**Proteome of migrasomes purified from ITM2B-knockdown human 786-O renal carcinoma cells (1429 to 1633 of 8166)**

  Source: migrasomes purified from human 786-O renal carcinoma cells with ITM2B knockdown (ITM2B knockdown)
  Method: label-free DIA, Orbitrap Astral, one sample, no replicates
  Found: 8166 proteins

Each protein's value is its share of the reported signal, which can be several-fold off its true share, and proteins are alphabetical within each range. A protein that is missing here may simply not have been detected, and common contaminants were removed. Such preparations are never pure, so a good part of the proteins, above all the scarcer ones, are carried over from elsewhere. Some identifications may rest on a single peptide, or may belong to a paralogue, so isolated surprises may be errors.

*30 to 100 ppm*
gene	protein_id	description
ABCB7	O75027	Iron-sulfur clusters transporter ABCB7, mitochondrial
ACOT13	Q9NPJ3	Acyl-coenzyme A thioesterase 13
ACOT9	Q9Y305	Acyl-coenzyme A thioesterase 9, mitochondrial
ADAM10	O14672	Disintegrin and metalloproteinase domain-containing protein 10
ADSL	P30566	Adenylosuccinate lyase
ADSS2	P30520	Adenylosuccinate synthetase isozyme 2
AFG2A	Q8NB90	ATPase family gene 2 protein homolog A
AK3	Q9UIJ7	GTP:AMP phosphotransferase AK3, mitochondrial
ALDH7A1	P49419	Alpha-aminoadipic semialdehyde dehydrogenase
ALG8	Q9BVK2	Dolichyl pyrophosphate Glc1Man9GlcNAc2 alpha-1,3-glucosyltransferase
ANXA11	P50995	Annexin A11
ANXA4	P09525	Annexin A4
AP1M1	Q9BXS5	AP-1 complex subunit mu-1
AP2A2	O94973	AP-2 complex subunit alpha-2
ARHGAP17	Q68EM7	Rho GTPase-activating protein 17
ARID1A	O14497	AT-rich interactive domain-containing protein 1A
ARPC5L	Q9BPX5	Actin-related protein 2/3 complex subunit 5-like protein
ASNS	P08243	Asparagine synthetase [glutamine-hydrolyzing]
ATP6V1A	P38606	V-type proton ATPase catalytic subunit A
BAG2	O95816	BAG family molecular chaperone regulator 2
BCAT1	P54687	Branched-chain-amino-acid aminotransferase, cytosolic
BRK1	Q8WUW1	Protein BRICK1
CALD1	Q05682	Caldesmon
CAV2	P51636	Caveolin-2
CD274	Q9NZQ7	Programmed cell death 1 ligand 1
CDC42BPB	Q9Y5S2	Serine/threonine-protein kinase MRCK beta
CDV3	Q9UKY7	Protein CDV3 homolog
CHCHD2	Q9Y6H1	Coiled-coil-helix-coiled-coil-helix domain-containing protein 2
CHORDC1	Q9UHD1	Cysteine and histidine-rich domain-containing protein 1
CLDN1	O95832	Claudin-1
CLDND1	Q9NY35	Claudin domain-containing protein 1
CMC4	P56277	Cx9C motif-containing protein 4
COPS3	Q9UNS2	COP9 signalosome complex subunit 3
COX5B	P10606	Cytochrome c oxidase subunit 5B, mitochondrial
CTH	P32929	Cystathionine gamma-lyase
CTSA	P10619	Lysosomal protective protein
DCAF1	Q9Y4B6	DDB1- and CUL4-associated factor 1
DDAH1	O94760	N(G),N(G)-dimethylarginine dimethylaminohydrolase 1
DDX39B	Q13838	Spliceosome RNA helicase DDX39B
DEGS1	O15121	Sphingolipid delta(4)-desaturase DES1
DHRS7	Q9Y394	Dehydrogenase/reductase SDR family member 7
DIAPH1	O60610	Protein diaphanous homolog 1
DMAC2L	Q99766	ATP synthase subunit s, mitochondrial
DNAJA2	O60884	DnaJ homolog subfamily A member 2
DNAJB1	P25685	DnaJ homolog subfamily B member 1
DNAJC7	Q99615	DnaJ homolog subfamily C member 7
DPM1	O60762	Dolichol-phosphate mannosyltransferase subunit 1
DSG2	Q14126	Desmoglein-2
DUOX1	Q9NRD9	Dual oxidase 1
DYNC1LI1	Q9Y6G9	Cytoplasmic dynein 1 light intermediate chain 1
EI24	O14681	Etoposide-induced protein 2.4 homolog
EIF3H	O15372	Eukaryotic translation initiation factor 3 subunit H
EIF3J	O75822	Eukaryotic translation initiation factor 3 subunit J
EIF4E	P06730	Eukaryotic translation initiation factor 4E
EIF4EBP1	Q13541	Eukaryotic translation initiation factor 4E-binding protein 1
ELMOD2	Q8IZ81	ELMO domain-containing protein 2
ENPEP	Q07075	Glutamyl aminopeptidase
EPDR1	Q9UM22	Mammalian ependymin-related protein 1
EPS8L2	Q9H6S3	Epidermal growth factor receptor kinase substrate 8-like protein 2
EWSR1	Q01844	RNA-binding protein EWS
F11R	Q9Y624	Junctional adhesion molecule A
FAHD2A	Q96GK7	Oxaloacetate tautomerase FAHD2A, mitochondrial
FARSB	Q9NSD9	Phenylalanine--tRNA ligase beta subunit
FAS	P25445	Tumor necrosis factor receptor superfamily member 6
FBXO9	Q9UK97	F-box only protein 9
FHL2	Q14192	Four and a half LIM domains protein 2
FLII	Q13045	Protein flightless-1 homolog
FMNL1	O95466	Formin-like protein 1
FRZB	Q92765	Secreted frizzled-related protein 3
GAK	O14976	Cyclin-G-associated kinase
GALE	Q14376	UDP-glucose 4-epimerase
GALNT2	Q10471	Polypeptide N-acetylgalactosaminyltransferase 2
GOLGA3	Q08378	Golgin subfamily A member 3
GOLIM4	O00461	Golgi integral membrane protein 4
GOLPH3	Q9H4A6	Golgi phosphoprotein 3
GPAA1	O43292	GPI-anchor transamidase component GPAA1
GPHN	Q9NQX3	Gephyrin
GSDME	O60443	Gasdermin-E
GTF3C6	Q969F1	General transcription factor 3C polypeptide 6
HDAC1	Q13547	Histone deacetylase 1
HDGF	P51858	Hepatoma-derived growth factor
IBTK	Q9P2D0	Inhibitor of Bruton tyrosine kinase
IFITM3	Q01628	Interferon-induced transmembrane protein 3
ILDR2	Q71H61	Immunoglobulin-like domain-containing receptor 2
ILF3	Q12906	Interleukin enhancer-binding factor 3
ITGB2	P05107	Integrin beta-2
IVD	P26440	Isovaleryl-CoA dehydrogenase, mitochondrial
KDM4B	O94953	Lysine-specific demethylase 4B
KIF14	Q15058	Kinesin-like protein KIF14
KPNA2	P52292	Importin subunit alpha-1
LACTB2	Q53H82	Endoribonuclease LACTB2
LGALS3BP	Q08380	Galectin-3-binding protein
LPCAT1	Q8NF37	Lysophosphatidylcholine acyltransferase 1
LRBA	P50851	Lipopolysaccharide-responsive and beige-like anchor protein
LRRC40	Q9H9A6	Leucine-rich repeat-containing protein 40
MACF1	Q9UPN3	Microtubule-actin cross-linking factor 1, isoforms 1/2/3/4/5
MAIP1	Q8WWC4	m-AAA protease-interacting protein 1, mitochondrial
MAN2A1	Q16706	Alpha-mannosidase 2
MAP1B	P46821	Microtubule-associated protein 1B
MARCHF5	Q9NX47	E3 ubiquitin-protein ligase MARCHF5
METTL13	Q8N6R0	eEF1A lysine and N-terminal methyltransferase
MINPP1	Q9UNW1	Multiple inositol polyphosphate phosphatase 1
MRPL1	Q9BYD6	Large ribosomal subunit protein uL1m
MRPL11	Q9Y3B7	Large ribosomal subunit protein uL11m
MRPL53	Q96EL3	Large ribosomal subunit protein mL53
MRPS6	P82932	Small ribosomal subunit protein bS6m
MT-ND4	P03905	NADH-ubiquinone oxidoreductase chain 4
MTX2	O75431	Metaxin-2
NDRG1	Q92597	Protein NDRG1
NDUFB1	O75438	NADH dehydrogenase [ubiquinone] 1 beta subcomplex subunit 1
NDUFS4	O43181	NADH dehydrogenase [ubiquinone] iron-sulfur protein 4, mitochondrial
NENF	Q9UMX5	Neudesin
NHERF1	O14745	Na(+)/H(+) exchange regulatory cofactor NHE-RF1
NSFL1C	Q9UNZ2	NSFL1 cofactor p47
NUDCD1	Q96RS6	NudC domain-containing protein 1
OSBP	P22059	Oxysterol-binding protein 1
PACSIN2	Q9UNF0	Protein kinase C and casein kinase substrate in neurons protein 2
PALS2	Q9NZW5	Protein PALS2
PANX1	Q96RD7	Pannexin-1
PAPSS2	O95340	Bifunctional 3'-phosphoadenosine 5'-phosphosulfate synthase 2
PDK3	Q15120	[Pyruvate dehydrogenase (acetyl-transferring)] kinase isozyme 3, mitochondrial
PDP1	Q9P0J1	[Pyruvate dehydrogenase [acetyl-transferring]]-phosphatase 1, mitochondrial
PDXDC1	Q6P996	Pyridoxal-dependent decarboxylase domain-containing protein 1
PES1	O00541	Pescadillo homolog
PFDN5	Q99471	Prefoldin subunit 5
PFN3	P60673	Profilin-3
PIP4K2A	P48426	Phosphatidylinositol 5-phosphate 4-kinase type-2 alpha
PIP5K1C	O60331	Phosphatidylinositol 4-phosphate 5-kinase type-1 gamma
PITRM1	Q5JRX3	Presequence protease, mitochondrial
POP5	Q969H6	Ribonuclease P/MRP protein subunit POP5
PPP6C	O00743	Serine/threonine-protein phosphatase 6 catalytic subunit
PREP	P48147	Prolyl endopeptidase
PRPF19	Q9UMS4	Pre-mRNA-processing factor 19
PRPF8	Q6P2Q9	Pre-mRNA-processing-splicing factor 8
PRPS1	P60891	Ribose-phosphate pyrophosphokinase 1
PSENEN	Q9NZ42	Gamma-secretase subunit PEN-2
PTGFRN	Q9P2B2	Prostaglandin F2 receptor negative regulator
PTPRF	P10586	Receptor-type tyrosine-protein phosphatase F
QARS1	P47897	Glutamine--tRNA ligase
RAB3B	P20337	Ras-related protein Rab-3B
RASA1	P20936	Ras GTPase-activating protein 1
RB1	P06400	Retinoblastoma-associated protein
RB1CC1	Q8TDY2	RB1-inducible coiled-coil protein 1
RBM47	A0AV96	RNA-binding protein 47
RCC2	Q9P258	Protein RCC2
RFTN1	Q14699	Raftlin
RFX1	P22670	MHC class II regulatory factor RFX1
RPL23A	P62750	Large ribosomal subunit protein uL23
RPL31	P62899	Large ribosomal subunit protein eL31
RRAS	P10301	Ras-related protein R-Ras
RSU1	Q15404	Ras suppressor protein 1
RTRAF	Q9Y224	RNA transcription, translation and transport factor protein
SEC14L1	Q92503	SEC14-like protein 1
SETD3	Q86TU7	Actin-histidine N-methyltransferase
SF3A3	Q12874	Splicing factor 3A subunit 3
SF3B5	Q9BWJ5	Splicing factor 3B subunit 5
SHANK2	Q9UPX8	SH3 and multiple ankyrin repeat domains protein 2
SIPA1	Q96FS4	Signal-induced proliferation-associated protein 1
SMAD2	Q15796	Mothers against decapentaplegic homolog 2
SNAP23	O00161	Synaptosomal-associated protein 23
SNRPD2	P62316	Small nuclear ribonucleoprotein Sm D2
SNRPE	P62304	Small nuclear ribonucleoprotein E
SOAT1	P35610	Sterol O-acyltransferase 1
SQLE	Q14534	Squalene monooxygenase
SRP72	O76094	Signal recognition particle subunit SRP72
SRSF1	Q07955	Serine/arginine-rich splicing factor 1
SSR3	Q9UNL2	Translocon-associated protein subunit gamma
STAT3	P40763	Signal transducer and activator of transcription 3
STEAP3	Q658P3	Metalloreductase STEAP3
STK39	Q9UEW8	STE20/SPS1-related proline-alanine-rich protein kinase
STRN3	Q13033	Striatin-3
TARDBP	Q13148	TAR DNA-binding protein 43
TBL2	Q9Y4P3	Transducin beta-like protein 2
TDRD7	Q8NHU6	Tudor domain-containing protein 7
THOC6	Q86W42	THO complex subunit 6
TIMM10	P62072	Mitochondrial import inner membrane translocase subunit Tim10
TIMM8A	O60220	Mitochondrial import inner membrane translocase subunit Tim8 A
TM9SF4	Q92544	Transmembrane 9 superfamily member 4
TMEM126A	Q9H061	Transmembrane protein 126A
TMOD3	Q9NYL9	Tropomodulin-3
TNS1	Q9HBL0	Tensin-1
TRMT112	Q9UI30	Multifunctional methyltransferase subunit TRM112-like protein
TSFM	P43897	Elongation factor Ts, mitochondrial
TSPAN13	O95857	Tetraspanin-13
TWF1	Q12792	Twinfilin-1
U2AF1	Q01081	Splicing factor U2AF 35 kDa subunit
UBE2M	P61081	NEDD8-conjugating enzyme Ubc12
UGT8	Q16880	2-hydroxyacylsphingosine 1-beta-galactosyltransferase
UMPS	P11172	Uridine 5'-monophosphate synthase
UPF1	Q92900	Regulator of nonsense transcripts 1
USP16	Q9Y5T5	Ubiquitin carboxyl-terminal hydrolase 16
USP5	P45974	Ubiquitin carboxyl-terminal hydrolase 5
VAPA	Q9P0L0	Vesicle-associated membrane protein-associated protein A
VKORC1	Q9BQB6	Vitamin K epoxide reductase complex subunit 1
VMP1	Q96GC9	Vacuole membrane protein 1
VPS13C	Q709C8	Intermembrane lipid transfer protein VPS13C
VPS26A	O75436	Vacuolar protein sorting-associated protein 26A
VPS51	Q9UID3	Vacuolar protein sorting-associated protein 51 homolog
WDR45B	Q5MNZ6	WD repeat domain phosphoinositide-interacting protein 3
WDR59	Q6PJI9	GATOR2 complex protein WDR59
WDR77	Q9BQA1	Methylosome protein WDR77
YARS2	Q9Y2Z4	Tyrosine--tRNA ligase, mitochondrial
YES1	P07947	Tyrosine-protein kinase Yes
YKT6	O15498	Synaptobrevin homolog YKT6
ZNF730	Q6ZMV8	Putative zinc finger protein 730